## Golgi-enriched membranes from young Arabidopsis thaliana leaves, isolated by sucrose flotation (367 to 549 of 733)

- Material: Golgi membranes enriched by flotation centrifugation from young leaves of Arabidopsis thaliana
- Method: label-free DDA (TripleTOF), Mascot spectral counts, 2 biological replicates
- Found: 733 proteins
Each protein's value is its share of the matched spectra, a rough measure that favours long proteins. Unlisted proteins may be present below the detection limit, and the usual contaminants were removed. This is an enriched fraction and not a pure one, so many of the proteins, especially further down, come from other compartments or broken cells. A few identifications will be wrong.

- HP30-1 Chloroplastic import inner membrane translocase subunit HP30-1 [Q9SCK3] — 0.061%
- COPT5 Copper transporter 5 [Q93VM8] — 0.06%
- TOM2A Tobamovirus multiplication protein 2A [Q9C5W7] — 0.06%
- VEP1 3-oxo-Delta(4,5)-steroid 5-beta-reductase [Q9STX2] — 0.06%
- RPS13A Small ribosomal subunit protein uS15z [P59223] — 0.06%, found in 1 of 2
- CUT1 3-ketoacyl-CoA synthase 6 [Q9XF43] — 0.06%, found in 1 of 2
- AT5G62690.1 tubulin beta chain 2 — 0.06%
- ALDH11A3 NADP-dependent glyceraldehyde-3-phosphate dehydrogenase [Q1WIQ6] — 0.06%
- CP31A 31 kDa ribonucleoprotein, chloroplastic [Q04836] — 0.06%
- BAG7 BAG family molecular chaperone regulator 7 [Q9LVA0] — 0.058%
- At5g52840 Probable NADH dehydrogenase [ubiquinone] 1 alpha subcomplex subunit 5, mitochondrial [Q9FLX7] — 0.058%
- At3g02880 Probable inactive receptor kinase At3g02880 [Q9M8T0] — 0.058%
- PPI1 Proton pump-interactor 1 [O23144] — 0.058%
- CYP83A1 Cytochrome P450 83A1 [P48421] — 0.058%
- ABCC1 ABC transporter C family member 1 [Q9C8G9] — 0.058%
- At2g34560 P-loop containing nucleoside triphosphate hydrolases superfamily protein [AT2G34560] — 0.058%
- ABCB28 ABC transporter B family member 28 [Q8LPQ6] — 0.058%
- NSF Vesicle-fusing ATPase [Q9M0Y8] — 0.058%
- RPL11A Large ribosomal subunit protein uL5z [P42795] — 0.057%, found in 1 of 2
- AT1G66410.1 calmodulin 4 — 0.057%, found in 1 of 2
- ACA11 Putative calcium-transporting ATPase 11, plasma membrane-type [Q9M2L4] — 0.057%
- RBCS-1B Ribulose bisphosphate carboxylase small subunit 1B, chloroplastic [P10796] — 0.057%
- VHA-a2 V-type proton ATPase subunit a2 [Q9SJT7] — 0.057%
- RHM1 Trifunctional UDP-glucose 4,6-dehydratase/UDP-4-keto-6-deoxy-D-glucose 3,5-epimerase/UDP-4-keto-L-rhamnose-reductase RHM1 [Q9SYM5] — 0.057%
- MPPbeta Probable mitochondrial-processing peptidase subunit beta, mitochondrial [Q42290] — 0.056%, found in 1 of 2
- CAM6 Calmodulin-6 [Q03509] — 0.056%, found in 1 of 2
- RAN1 GTP-binding nuclear protein Ran-1 [P41916] — 0.056%
- AT3G46430.1 unknown protein — 0.056%
- SYP121 Syntaxin-121 [Q9ZSD4] — 0.056%
- PLGG1 Plastidal glycolate/glycerate translocator 1, chloroplastic [Q9FVQ4] — 0.056%
- AT3G28290.1 Protein of unknown function (DUF677) — 0.056%
- KPNB1 Importin subunit beta-1 [Q9FJD4] — 0.056%
- CPK3 Calcium-dependent protein kinase 3 [Q42479] — 0.056%
- TIC22 Protein TIC 22, chloroplastic [Q9SZB2] — 0.056%
- PTC52 Protochlorophyllide-dependent translocon component 52, chloroplastic [Q8W496] — 0.056%
- SAMC1 S-adenosylmethionine carrier 1, chloroplastic/mitochondrial [Q94AG6] — 0.055%
- TOC34 Translocase of chloroplast 34, chloroplastic [Q38906] — 0.055%
- CYTB5-D Cytochrome B5 isoform D [Q9ZWT2] — 0.055%
- MSSP1 Monosaccharide-sensing protein 1 [Q96290] — 0.054%
- PMM Phosphomannomutase [O80840] — 0.054%
- RPS19A Small ribosomal subunit protein eS19z [Q9SGA6] — 0.053%
- RGGC RGG repeats nuclear RNA binding protein C [Q9LVT8] — 0.053%
- CER26 Protein ECERIFERUM 26 [Q9SVM9] — 0.053%, found in 1 of 2
- PLDDELTA Phospholipase D delta [Q9C5Y0] — 0.052%
- SYP22 Syntaxin-22 [P93654] — 0.052%
- NSP1/NSP4 Thiohydroximate-O-sulfate sulfur/sulfate-lyase (nitrile-forming) NSP1 [Q9SDM9] — 0.052%, found in 1 of 2
- RPL21E Large ribosomal subunit protein eL21x/eL21w [Q9FDZ9] — 0.052%, found in 1 of 2
- RPL12B Large ribosomal subunit protein uL11y [Q9LFH5] — 0.052%, found in 1 of 2
- RPL10C Large ribosomal subunit protein uL16x [Q93W22] — 0.052%, found in 1 of 2
- RPL7C Large ribosomal subunit protein uL30x [P60039] — 0.051%
- psbE Cytochrome b559 subunit alpha [P56779] — 0.051%
- RBG8 Glycine-rich RNA-binding protein 8 [Q03251] — 0.051%
- AT1G45201.1 triacylglycerol lipase-like 1 — 0.051%
- LRR-RLK Probable leucine-rich repeat receptor-like serine/threonine-protein kinase At3g14840 [C0LGN2] — 0.05%
- KIN2 Stress-induced protein KIN2 [P31169] — 0.05%
- PP2AA1 Serine/threonine-protein phosphatase 2A 65 kDa regulatory subunit A alpha isoform [Q38845] — 0.05%
- PGK3 Phosphoglycerate kinase 3, cytosolic [Q9SAJ4] — 0.049%
- VDAC2 Mitochondrial outer membrane protein porin 2 [Q9FJX3] — 0.049%
- ATJ3 Chaperone protein dnaJ 3 [Q94AW8] — 0.049%
- GSTU20 Glutathione S-transferase U20 [Q8L7C9] — 0.049%
- MLP43 MLP-like protein 43 [Q9SSK5] — 0.049%
- TIF3C1 Eukaryotic translation initiation factor 3 subunit C [O49160] — 0.049%
- RPS17A Small ribosomal subunit protein eS17z [P49205] — 0.049%
- MS2 5-methyltetrahydropteroyltriglutamate--homocysteine methyltransferase 2 [Q9SRV5] — 0.049%
- CRT1 Calreticulin-1 [O04151] — 0.049%
- CSP41B Chloroplast stem-loop binding protein of 41 kDa b, chloroplastic [Q9SA52] — 0.049%
- SYP51 Syntaxin-51 [Q9SA23] — 0.048%
- RPN7 26S proteasome non-ATPase regulatory subunit 6 homolog [Q93Y35] — 0.047%
- PSAG Photosystem I reaction center subunit V, chloroplastic [Q9S7N7] — 0.047%
- PAP3 Probable plastid-lipid-associated protein 3, chloroplastic [O82291] — 0.047%, found in 1 of 2
- VAMP726 Putative vesicle-associated membrane protein 726 [Q9MAS5] — 0.047%, found in 1 of 2
- RPS20B Small ribosomal subunit protein uS10y [Q9STY6] — 0.047%, found in 1 of 2
- GLN1-2 Glutamine synthetase cytosolic isozyme 1-2 [Q8LCE1] — 0.047%, found in 1 of 2
- LHCB4.2 Chlorophyll a-b binding protein CP29.2, chloroplastic [Q9XF88] — 0.047%
- At2g32240 FUNCTIONS IN: molecular_function unknown [AT2G32240] — 0.047%
- At2g24420 DNA repair ATPase-related [AT2G24420] — 0.047%
- At1g73650 Protein of unknown function (DUF1295) [AT1G73650] — 0.047%
- RPL34A Large ribosomal subunit protein eL34z [Q42351] — 0.046%
- CML27 Probable calcium-binding protein CML27 [Q9LE22] — 0.046%
- BAS1 2-Cys peroxiredoxin BAS1, chloroplastic [Q96291] — 0.046%
- HIR2 Hypersensitive-induced response protein 2 [Q9CAR7] — 0.046%
- CP29B RNA-binding protein CP29B, chloroplastic [Q9ZUU4] — 0.046%
- SMT2 24-methylenesterol C-methyltransferase 2 [Q39227] — 0.046%
- VDAC3 Mitochondrial outer membrane protein porin 3 [Q9SMX3] — 0.046%
- RPL23AA Large ribosomal subunit protein uL23z [Q8LD46] — 0.045%, found in 1 of 2
- ACLA-3 ATP-citrate synthase alpha chain protein 3 [O80526] — 0.045%
- GLO2 Glycolate oxidase 2 [Q9LRS0] — 0.045%
- AIG2B Protein AIG2 B [Q9MBH2] — 0.045%
- petB Cytochrome b6 [P56773] — 0.044%
- NRP1 Nodulin-related protein 1 [Q9ZQ80] — 0.044%
- CGR2 Probable pectin methylesterase CGR2 [Q9M2Y6] — 0.044%
- At1g30230 Elongation factor 1-delta 1 [P48006] — 0.043%
- BIP2 Heat shock 70 kDa protein BIP2 [Q39043] — 0.043%
- P23-1 Co-chaperone protein p23-1 [Q8L7U4] — 0.042%
- FLA13 Fasciclin-like arabinogalactan protein 13 [Q9FFH6] — 0.042%
- JAL35 Jacalin-related lectin 35 [O04309] — 0.042%
- PIN3 Auxin efflux carrier component 3 [Q9S7Z8] — 0.042%
- ACLB-2 ATP-citrate synthase beta chain protein 2 [Q9FGX1] — 0.042%, found in 1 of 2
- At4g26910 Dihydrolipoyllysine-residue succinyltransferase component of 2-oxoglutarate dehydrogenase complex 2, mitochondrial [Q8H107] — 0.041%, found in 1 of 2
- At5g11560 catalytics [AT5G11560] — 0.041%, found in 1 of 2
- RPS26C Small ribosomal subunit protein eS26x [Q9LYK9] — 0.041%, found in 1 of 2
- GLN1-3 Glutamine synthetase cytosolic isozyme 1-3 [Q9LVI8] — 0.041%, found in 1 of 2
- AT1G29310.1 SecY protein transport family protein — 0.041%, found in 1 of 2
- VDAC1 Mitochondrial outer membrane protein porin 1 [Q9SRH5] — 0.041%, found in 1 of 2
- At2g34585 unknown protein [AT2G34585] — 0.041%
- CFBP1 Fructose-1,6-bisphosphatase 1, chloroplastic [P25851] — 0.041%
- CCT8 T-complex protein 1 subunit theta [Q94K05] — 0.041%
- GSTF7 Glutathione S-transferase F7 [Q9SRY5] — 0.041%
- TIM Triosephosphate isomerase, chloroplastic [Q9SKP6] — 0.041%
- GAMMACA2 Gamma carbonic anhydrase 2, mitochondrial [Q9C6B3] — 0.041%
- At4g38690 PLC-like phosphodiesterases superfamily protein [AT4G38690] — 0.04%
- ALDH2C4 Aldehyde dehydrogenase family 2 member C4 [Q56YU0] — 0.04%
- RPL13AA Large ribosomal subunit protein uL13z [Q9SFU1] — 0.04%
- SCAMP3 Secretory carrier-associated membrane protein 3 [Q9M5P2] — 0.04%
- QCR7-1 Cytochrome b-c1 complex subunit 7-1, mitochondrial [Q9SUU5] — 0.039%
- TSN2 Ribonuclease TUDOR 2 [Q9FLT0] — 0.039%
- DRP2B Dynamin-2B [Q9LQ55] — 0.039%
- ENT1 Equilibrative nucleotide transporter 1 [Q8VXY7] — 0.039%
- CAC3 Acetyl-coenzyme A carboxylase carboxyl transferase subunit alpha, chloroplastic [Q9LD43] — 0.039%
- KOR Endoglucanase 25 [Q38890] — 0.038%
- GGAT1 Glutamate--glyoxylate aminotransferase 1 [Q9LR30] — 0.038%
- At2g10940 Bifunctional inhibitor/lipid-transfer protein/seed storage 2S albumin superfamily protein [AT2G10940] — 0.038%
- At1g75680 Endoglucanase 10 [Q8LCP6] — 0.038%
- VIPP1 Membrane-associated protein VIPP1, chloroplastic [O80796] — 0.038%
- At5g25754 RNA polymerase I-associated factor PAF67 [AT5G25754] — 0.038%
- RPN3A 26S proteasome non-ATPase regulatory subunit 3 homolog A [Q9LNU4] — 0.038%
- HSP70-15 Heat shock 70 kDa protein 15 [F4HQD4] — 0.038%, found in 1 of 2
- At4g22670 FAM10 family protein At4g22670 [Q93YR3] — 0.037%
- At2g21620 Adenine nucleotide alpha hydrolases-like superfamily protein [AT2G21620] — 0.037%
- POT3 Potassium transporter 3 [Q9FE38] — 0.037%
- ACLA-1 ATP-citrate synthase alpha chain protein 1 [Q9SGY2] — 0.037%
- RPN5A 26S proteasome non-ATPase regulatory subunit 12 homolog A [Q9FIB6] — 0.037%
- ADF3 Actin-depolymerizing factor 3 [Q9ZSK4] — 0.037%
- CCaP1 Cytosolic calcium-binding protein 1 [Q9SXE9] — 0.037%
- HSP70-14 Heat shock 70 kDa protein 14 [Q9S7C0] — 0.036%, found in 1 of 2
- At4g34950 Major facilitator superfamily protein [AT4G34950] — 0.036%, found in 1 of 2
- RPS23B Small ribosomal subunit protein uS12y [P49201] — 0.036%, found in 1 of 2
- HSP70-6 Heat shock 70 kDa protein 6, chloroplastic [Q9STW6] — 0.036%, found in 1 of 2
- At3g13930 Dihydrolipoyllysine-residue acetyltransferase component 2 of pyruvate dehydrogenase complex, mitochondrial [Q8RWN9] — 0.036%
- BGLU18 Beta-D-glucopyranosyl abscisate beta-glucosidase [Q9SE50] — 0.036%
- HSBP Heat shock factor-binding protein [Q8GW48] — 0.036%
- RABG3B Ras-related protein RABG3b [O04157] — 0.036%
- PXG3 Probable peroxygenase 3 [O22788] — 0.036%
- OST1B Dolichyl-diphosphooligosaccharide--protein glycosyltransferase subunit 1B [Q9ZUA0] — 0.035%
- GPAT8 Probable glycerol-3-phosphate acyltransferase 8 [Q5XF03] — 0.035%
- TOM2AH1 Tetraspanin-20 [Q9SVU4] — 0.035%
- TIC20-II Protein TIC 20-II, chloroplastic [O82251] — 0.035%
- GLX1 Lactoylglutathione lyase GLX1 [O65398] — 0.035%
- NTF2B Nuclear transport factor 2B [Q9C7F5] — 0.035%
- RPS1 Small ribosomal subunit protein bS1c [Q93VC7] — 0.035%
- RPS15A Small ribosomal subunit protein uS19u [Q08112] — 0.034%
- RPS7A Small ribosomal subunit protein eS7z [Q9C514] — 0.034%
- AT4G38350.1 Patched family protein — 0.034%
- NSP4 Thiohydroximate-O-sulfate sulfur/sulfate-lyase (nitrile-forming) NSP4 [O04316] — 0.034%, found in 1 of 2
- SAHH2 Adenosylhomocysteinase 2 [Q9LK36] — 0.034%, found in 1 of 2
- RPT3 26S proteasome regulatory subunit 6B homolog [Q9SEI4] — 0.034%, found in 1 of 2
- PAP2 Probable plastid-lipid-associated protein 2, chloroplastic [O49629] — 0.034%, found in 1 of 2
- PSAE2 Photosystem I reaction center subunit IV B, chloroplastic [Q9S714] — 0.034%, found in 1 of 2
- At4g18030 Probable methyltransferase PMT14 [Q94EJ6] — 0.034%, found in 1 of 2
- RPL10AB Large ribosomal subunit protein uL1y [P59230] — 0.034%
- RPN11 26S proteasome non-ATPase regulatory subunit 14 homolog [Q9LT08] — 0.034%
- LAP1 Leucine aminopeptidase 1 [P30184] — 0.034%
- KEA2 K(+) efflux antiporter 2, chloroplastic [O65272] — 0.034%
- At1g10510 RNI-like superfamily protein [AT1G10510] — 0.034%
- TIC56 Protein TIC 56, chloroplastic [Q7Y1W1] — 0.034%
- PAD1 Proteasome subunit alpha type-7-A [P30186] — 0.033%
- PSD3 Phosphatidylserine decarboxylase proenzyme 3 [A4GNA8] — 0.033%
- At1g07660 Histone H4 [P59259] — 0.033%
- CYP84A1 Cytochrome P450 84A1 [Q42600] — 0.033%
- PRF2 Profilin-2 [Q42418] — 0.032%
- AT3G24420.1 alpha/beta-Hydrolases superfamily protein — 0.032%
- At5g39410 Probable mitochondrial saccharopine dehydrogenase-like oxidoreductase At5g39410 [Q8LGI2] — 0.032%
- KCR1 Very-long-chain 3-oxoacyl-CoA reductase 1 [Q8L9C4] — 0.032%
- XTH4 Xyloglucan endotransglucosylase/hydrolase protein 4 [Q39099] — 0.032%
- OEP24B Outer envelope pore protein 24B, chloroplastic [Q8H0Y1] — 0.032%
- CESA3 Cellulose synthase A catalytic subunit 3 [UDP-forming] [Q941L0] — 0.032%
- At3g26450 Polyketide cyclase/dehydrase and lipid transport superfamily protein [AT3G26450] — 0.032%
- STP1 Sugar transport protein 1 [P23586] — 0.032%
- P5CSA/P5CSB Delta-1-pyrroline-5-carboxylate synthase A [P54887] — 0.032%
- BTR1 Protein BTR1 [Q9LZ82] — 0.032%
- At1g29880 Glycine--tRNA ligase, mitochondrial 1 [O23627] — 0.032%
- ABCB2 ABC transporter B family member 2 [Q8LPK2] — 0.032%
- RGP2 UDP-arabinopyranose mutase 2 [Q9LFW1] — 0.032%